Title: DNA replication licensing factor mcm5-B (mcm5-b) in Xenopus laevis [Q6PCI7]

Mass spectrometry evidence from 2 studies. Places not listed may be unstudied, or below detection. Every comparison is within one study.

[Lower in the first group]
Xenopus laevis A6-MCI kidney epithelial cells (inducible Multicilin); dexamethasone (48 h) vs not induced: 1.5x (n=3)
Xenopus laevis A6-MCI kidney epithelial cells (inducible Multicilin); dexamethasone (72 h) vs not induced: 2.2x (n=3)

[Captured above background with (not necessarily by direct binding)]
DNA-bead pull-downs from Xenopus laevis egg extract; DNA beads vs control: quantified only in DNA (n=4)